Gallus gallus Transportin 3 (TNPO3)

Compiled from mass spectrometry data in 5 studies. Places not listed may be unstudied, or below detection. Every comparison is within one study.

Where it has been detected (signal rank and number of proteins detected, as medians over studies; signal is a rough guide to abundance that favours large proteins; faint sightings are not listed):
- DT40 cells | #1600 of 5100 (2 studies, 700 to 2500)
- liver | #1700 of 5300 (1 study)
- embryonic fibroblasts | #1500 of 2300 (1 study)
- brain | #2600 of 6300 (1 study)

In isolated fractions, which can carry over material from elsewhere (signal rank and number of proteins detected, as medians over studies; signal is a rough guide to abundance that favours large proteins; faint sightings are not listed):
- DT40 cells, chromatin | #1200 of 4200 (1 study)